Title: Thioredoxin reductase (trxB) in Staphylococcus aureus

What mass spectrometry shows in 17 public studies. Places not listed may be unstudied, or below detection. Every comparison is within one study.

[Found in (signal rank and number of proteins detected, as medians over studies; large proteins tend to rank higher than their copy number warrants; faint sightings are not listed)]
* cultured cells: #120 of 1200 (14 studies, middle half 98 to 160)

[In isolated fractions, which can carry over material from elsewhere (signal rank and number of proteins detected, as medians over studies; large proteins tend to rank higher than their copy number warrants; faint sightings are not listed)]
* cultured cells, culture medium: #120 of 510 (3 studies, 120 to 200)
* cultured cells, cell surface: #140 of 560 (1 study)

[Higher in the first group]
* 500 µM 2,2-dipyridyl (6 h) vs untreated — Staphylococcus aureus USA300 LAC wild-type cells grown in TSB — 1.5× (n=3)
* 6 µM L15 (5 h) vs DMSO — Staphylococcus aureus USA300 Lac (JE2) cells — 1.7× (n=4)
* SS1045B (0.5 uM, 18 h) vs DMSO vehicle — culture supernatant (secretome) of methicillin-resistant Staphylococcus aureus MRSA-1369 grown in chemically defined medium — 1.5× (n=3)

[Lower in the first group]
* 16 h vs 3 h of growth — secreted proteins from Staphylococcus aureus USA300 LAC cultures grown in TSB — 3× (n=4)
* growth in milk vs growth on BHI — Staphylococcus aureus JE2 (MRSA) cultures grown on agar — 3× (n=5)
* growth in milk vs growth on bovine serum — Staphylococcus aureus JE2 (MRSA) cultures grown on agar — 2.8× (n=5)